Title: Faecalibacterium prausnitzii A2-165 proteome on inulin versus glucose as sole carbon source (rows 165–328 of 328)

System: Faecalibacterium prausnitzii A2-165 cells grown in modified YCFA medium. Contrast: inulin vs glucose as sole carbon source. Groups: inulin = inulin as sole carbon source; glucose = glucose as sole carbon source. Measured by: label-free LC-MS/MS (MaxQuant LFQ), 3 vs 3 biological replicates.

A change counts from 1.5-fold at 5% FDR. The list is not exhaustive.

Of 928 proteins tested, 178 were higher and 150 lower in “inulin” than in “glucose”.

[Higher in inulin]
symbol	name	factor	same direction in
rnr	Ribonuclease R	3.3-fold	3/3
rpsI	30S ribosomal protein S9	3.3-fold	3/3
FAEPRAA2165_01535	Pseudouridine synthase	3.3-fold	3/3
rpsO	30S ribosomal protein S15	3.2-fold	3/3
FAEPRAA2165_00283	TrkA N-terminal domain protein	3.2-fold	3/3
prfB	Peptide chain release factor 2	3.2-fold	3/3
murG	UDP-N-acetylglucosamine--N-acetylmuramyl-(pentapeptide) pyrophosphoryl-undecaprenol N-acetylglucosamine transferase	3.1-fold	3/3
dnaX	DNA polymerase III subunit gamma/tau	3.1-fold	3/3
FAEPRAA2165_00194	Type III restriction enzyme, res subunit	3-fold	3/3
FAEPRAA2165_01826	DNA topoisomerase (ATP-hydrolyzing)	3-fold	3/3
FAEPRAA2165_02579	Pyridoxal phosphate homeostasis protein	3-fold	3/3
FAEPRAA2165_01829	Glycine--tRNA ligase	3-fold	3/3
sdaAB	L-serine dehydratase	2.9-fold	3/3
fhs	Formate--tetrahydrofolate ligase	2.9-fold	3/3
rpoA	DNA-directed RNA polymerase subunit alpha	2.9-fold	3/3
rplF	50S ribosomal protein L6	2.9-fold	3/3
argB	Acetylglutamate kinase	2.8-fold	3/3
rplA	50S ribosomal protein L1	2.8-fold	3/3
rplX	50S ribosomal protein L24	2.7-fold	3/3
FAEPRAA2165_02594	Acetyltransferase, GNAT family	2.7-fold	3/3
adk	Adenylate kinase	2.7-fold	3/3
rpsK	30S ribosomal protein S11	2.6-fold	3/3
trmB	tRNA (guanine-N(7)-)-methyltransferase	2.6-fold	3/3
FAEPRAA2165_03184	PC4 domain-containing protein	2.6-fold	3/3
FAEPRAA2165_00667	Uncharacterized protein	2.6-fold	3/3
FAEPRAA2165_03168	Peptidyl-prolyl cis-trans isomerase	2.6-fold	3/3
der	GTPase Der	2.6-fold	3/3
FAEPRAA2165_02184	Glutamate dehydrogenase	2.5-fold	3/3
rplD	50S ribosomal protein L4	2.5-fold	3/3
metK	S-adenosylmethionine synthase	2.5-fold	3/3
rpsS	30S ribosomal protein S19	2.5-fold	3/3
sigA	RNA polymerase sigma factor SigA	2.5-fold	3/3
dnaK	Chaperone protein DnaK	2.5-fold	3/3
rplL	50S ribosomal protein L7/L12	2.5-fold	3/3
rplB	50S ribosomal protein L2	2.4-fold	3/3
FAEPRAA2165_01972	Ricin-type beta-trefoil lectin domain protein	2.4-fold	3/3
rplU	50S ribosomal protein L21	2.4-fold	3/3
rpsB	30S ribosomal protein S2	2.4-fold	3/3
valS	Valine--tRNA ligase	2.3-fold	3/3
prfC	Peptide chain release factor 3	2.3-fold	3/3
FAEPRAA2165_03468	Iron dependent repressor DNA binding domain protein	2.3-fold	3/3
FAEPRAA2165_02874	Uncharacterized protein	2.3-fold	3/3
FAEPRAA2165_02759	CobW/P47K family protein	2.2-fold	3/3
argG	Argininosuccinate synthase	2.2-fold	3/3
FAEPRAA2165_00289	M18 family aminopeptidase	2.2-fold	3/3
rplE	50S ribosomal protein L5	2.1-fold	3/3
fusA	Elongation factor G	2.1-fold	3/3
ecfA	Energy-coupling factor transporter ATP-binding protein EcfA	2.1-fold	3/3
grpE	Protein GrpE	2.1-fold	3/3
rpsC	30S ribosomal protein S3	2.1-fold	3/3
FAEPRAA2165_00277	Uncharacterized protein	2.1-fold	3/3
rplJ	50S ribosomal protein L10	2.1-fold	3/3
FAEPRAA2165_02496	zf-trcl domain-containing protein	2.1-fold	3/3
FAEPRAA2165_00794	DNA-directed RNA polymerase	2-fold	3/3
sepF	Cell division protein SepF	2-fold	3/3
FAEPRAA2165_01215	AMP-binding enzyme	2-fold	3/3
FAEPRAA2165_02654	Ribose/Galactose Isomerase	2-fold	3/3
rplQ	50S ribosomal protein L17	2-fold	3/3
FAEPRAA2165_02740	DNA-binding helix-turn-helix protein	1.9-fold	3/3
tig	Trigger factor	1.9-fold	3/3
FAEPRAA2165_02177	Putative diaminopimelate decarboxylase	1.9-fold	3/3
FAEPRAA2165_02925	Urocanate reductase	1.9-fold	3/3
rpsD	30S ribosomal protein S4	1.9-fold	3/3
rplP	50S ribosomal protein L16	1.9-fold	3/3
rplM	50S ribosomal protein L13	1.9-fold	3/3
rpsM	30S ribosomal protein S13	1.9-fold	3/3
rpiB	Ribose-5-phosphate isomerase B	1.9-fold	3/3
FAEPRAA2165_01406	Nodulation efficiency protein D	1.9-fold	3/3
FAEPRAA2165_00118	Peptidase, M24 family	1.9-fold	3/3
FAEPRAA2165_02652	NTP_transf_3 domain-containing protein	1.9-fold	3/3
tsf	Elongation factor Ts	1.9-fold	3/3
FAEPRAA2165_00338	Putative dipeptidase	1.8-fold	3/3
proS	Proline--tRNA ligase	1.8-fold	3/3
rplT	50S ribosomal protein L20	1.8-fold	3/3
rpsJ	30S ribosomal protein S10	1.8-fold	3/3
rpsH	30S ribosomal protein S8	1.7-fold	3/3
htpG	Chaperone protein HtpG	1.7-fold	3/3
cbiK	Cobalt chelatase (CbiK)	1.7-fold	3/3
alaS	Alanine--tRNA ligase	1.7-fold	3/3
infB	Translation initiation factor IF-2	1.7-fold	3/3
FAEPRAA2165_02590	Sec-independent protein translocase protein TatB homolog	1.7-fold	3/3
fba	Fructose-1,6-bisphosphate aldolase, class II	1.7-fold	3/3
tyrS	Tyrosine--tRNA ligase	1.7-fold	3/3
FAEPRAA2165_00964	Lipoprotein	1.7-fold	3/3
thrS	Threonine--tRNA ligase	1.7-fold	3/3
FAEPRAA2165_01624	ABC transporter, ATP-binding protein	1.7-fold	3/3
rfbC	dTDP-4-dehydrorhamnose 3,5-epimerase	1.6-fold	3/3
rplW	50S ribosomal protein L23	1.6-fold	3/3
FAEPRAA2165_01261	Molybdenum cofactor synthesis domain protein	1.6-fold	3/3
FAEPRAA2165_01575	Butyryl-CoA:acetate CoA-transferase	1.5-fold	3/3

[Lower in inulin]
gene	protein name	factor	same direction in
FAEPRAA2165_01372	Peptidase, S41 family	2.6-fold	3/3
FAEPRAA2165_00219	Uncharacterized protein	2.6-fold	3/3
FAEPRAA2165_02518	Alcohol dehydrogenase, iron-dependent	2.6-fold	3/3
atpH	ATP synthase subunit delta	2.5-fold	3/3
FAEPRAA2165_01513	Tat pathway signal sequence domain protein	2.5-fold	3/3
pyrD	Dihydroorotate dehydrogenase	2.5-fold	3/3
FAEPRAA2165_03120	Band_7_1 domain-containing protein	2.5-fold	3/3
FAEPRAA2165_00499	Uncharacterized protein	2.5-fold	3/3
FAEPRAA2165_02152	Uncharacterized protein	2.5-fold	3/3
FAEPRAA2165_01631	ABC transporter, solute-binding protein	2.5-fold	3/3
FAEPRAA2165_00162	Oxidoreductase, short chain dehydrogenase/reductase family protein	2.5-fold	3/3
deoD	Purine nucleoside phosphorylase DeoD-type	2.5-fold	3/3
FAEPRAA2165_01720	Phosphotransferase enzyme family	2.4-fold	3/3
FAEPRAA2165_00331	Oxidoreductase NAD-binding domain protein	2.4-fold	3/3
FAEPRAA2165_01222	Phosphocarrier protein HPr	2.4-fold	3/3
FAEPRAA2165_00309	Carbon starvation protein CstA	2.4-fold	3/3
FAEPRAA2165_00151	Beta-galactosidase	2.4-fold	3/3
FAEPRAA2165_03353	RecF/RecN/SMC N-terminal domain protein	2.4-fold	3/3
pyrF	Orotidine 5-phosphate decarboxylase	2.4-fold	3/3
fucO	Lactaldehyde reductase	2.4-fold	3/3
FAEPRAA2165_02866	Tat pathway signal sequence domain protein	2.4-fold	3/3
FAEPRAA2165_01251	Uncharacterized protein	2.4-fold	3/3
FAEPRAA2165_01552	Non-specific serine/threonine protein kinase	2.3-fold	3/3
FAEPRAA2165_00232	Serine-type D-Ala-D-Ala carboxypeptidase	2.3-fold	3/3
FAEPRAA2165_01256	Putative NADH oxidase	2.2-fold	3/3
FAEPRAA2165_03115	Tat pathway signal sequence domain protein	2.2-fold	3/3
FAEPRAA2165_03290	Uncharacterized protein	2.2-fold	3/3
atpG	ATP synthase F1, gamma subunit	2.2-fold	3/3
FAEPRAA2165_02265	Glycosyl hydrolase, family 31	2.2-fold	3/3
FAEPRAA2165_00952	Basic membrane protein	2.2-fold	3/3
FAEPRAA2165_01422	Nitroreductase family protein	2.2-fold	3/3
serC	Phosphoserine aminotransferase	2.1-fold	3/3
FAEPRAA2165_01979	Tat pathway signal sequence domain protein	2.1-fold	3/3
FAEPRAA2165_00218	Aldose 1-epimerase	2.1-fold	3/3
glgC	Glucose-1-phosphate adenylyltransferase	2.1-fold	3/3
pepT	Tripeptide aminopeptidase	2.1-fold	3/3
pta	Phosphate acetyltransferase	2.1-fold	3/3
FAEPRAA2165_00675	Phosphocarrier, HPr family	2.1-fold	3/3
FAEPRAA2165_01091	Oxidoreductase, short chain dehydrogenase/reductase family protein	2-fold	3/3
gpsA	Glycerol-3-phosphate dehydrogenase	2-fold	3/3
FAEPRAA2165_03287	Uncharacterized protein	2-fold	3/3
FAEPRAA2165_01315	Uncharacterized protein	2-fold	3/3
pflB	Formate acetyltransferase	2-fold	3/3
murD	UDP-N-acetylmuramoylalanine--D-glutamate ligase	2-fold	3/3
FAEPRAA2165_03205	Uncharacterized protein	1.9-fold	3/3
FAEPRAA2165_00636	Beta-galactosidase	1.9-fold	3/3
thrB	Homoserine kinase	1.9-fold	3/3
atpA	ATP synthase subunit alpha	1.9-fold	3/3
ptsP	Phosphoenolpyruvate-protein phosphotransferase	1.9-fold	3/3
kduI	4-deoxy-L-threo-5-hexosulose-uronate ketol-isomerase	1.9-fold	3/3
eda	2-dehydro-3-deoxy-phosphogluconate aldolase	1.9-fold	3/3
FAEPRAA2165_00646	Cof-like hydrolase	1.9-fold	3/3
glgA	Glycogen synthase	1.8-fold	3/3
FAEPRAA2165_02880	AMP-binding enzyme	1.8-fold	3/3
FAEPRAA2165_02757	Uncharacterized protein	1.8-fold	3/3
FAEPRAA2165_00731	Oxidoreductase NAD-binding domain protein	1.8-fold	3/3
FAEPRAA2165_02926	Uncharacterized protein	1.7-fold	3/3
FAEPRAA2165_00476	Tat pathway signal sequence domain protein	1.7-fold	3/3
hisS	Histidyl-tRNA synthetase	1.7-fold	3/3
pyrE	Orotate phosphoribosyltransferase	1.7-fold	3/3
FAEPRAA2165_02488	Gln-synt_C-ter domain-containing protein	1.7-fold	3/3
FAEPRAA2165_02603	Glycosyl hydrolase family 25	1.7-fold	3/3
FAEPRAA2165_03068	Putative enoyl-[acyl-carrier-protein] reductase II	1.7-fold	3/3
FAEPRAA2165_01089	Kinase, PfkB family	1.7-fold	3/3
rsfS	Ribosomal silencing factor RsfS	1.6-fold	3/3
FAEPRAA2165_01634	Putative inosine-5-monophosphate dehydrogenase	1.6-fold	3/3
upp	Uracil phosphoribosyltransferase	1.6-fold	3/3
FAEPRAA2165_01951	Phosphoglucomutase/phosphomannomutase, alpha/beta/alpha domain I	1.6-fold	3/3
purD	Phosphoribosylamine--glycine ligase	1.6-fold	3/3
ackA	Acetate kinase	1.6-fold	3/3
carB	Carbamoyl-phosphate synthase large chain	1.6-fold	3/3
FAEPRAA2165_02927	NIF system FeS cluster assembly NifU N-terminal domain-containing protein	1.6-fold	3/3
pfkA	ATP-dependent 6-phosphofructokinase	1.5-fold	3/3
glgD	Glucose-1-phosphate adenylyltransferase, GlgD subunit	1.5-fold	3/3